**At1g56140 (Probable LRR receptor-like serine/threonine-protein kinase At1g56140), Arabidopsis thaliana**

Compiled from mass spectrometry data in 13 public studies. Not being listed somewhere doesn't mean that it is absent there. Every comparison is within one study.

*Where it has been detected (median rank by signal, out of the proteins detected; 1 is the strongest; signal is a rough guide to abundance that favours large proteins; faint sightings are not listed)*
* embryo	#760 of 1900 (1 study)
* whole plant	#3500 of 10000 (1 study)
* seed	#3100 of 7800 (1 study)
* root	#2900 of 6600 (5 studies, 1400 to 4200)

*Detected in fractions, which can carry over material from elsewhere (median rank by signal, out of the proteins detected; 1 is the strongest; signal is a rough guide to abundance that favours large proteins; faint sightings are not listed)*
* cultured cells, clathrin-coated vesicles	#580 of 3400 (1 study)
* leaf, membranes	#410 of 1500 (1 study)
* root, plasma membrane	#800 of 4800 (1 study)

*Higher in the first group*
* Arabidopsis thaliana Col-0 plants | nitrogen starvation vs control with nitrogen | 3.5x (n=4)
* Arabidopsis thaliana plants | nitrogen starvation vs control with nitrogen, in atg5 knockout | 3.4x (n=4)
* Arabidopsis thaliana plants | nitrogen starvation vs control with nitrogen, in atg7 knockout | 3.4x (n=4)
* Arabidopsis thaliana plants | nitrogen starvation vs control with nitrogen, in atg8 nine-gene mutant | 3.2x (n=4)

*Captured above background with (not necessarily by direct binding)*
* streptavidin pull-downs from roots of Arabidopsis thaliana seedlings fed biotin | CASP1-TurboID vs cytosolic TurboID | 14x (n=3)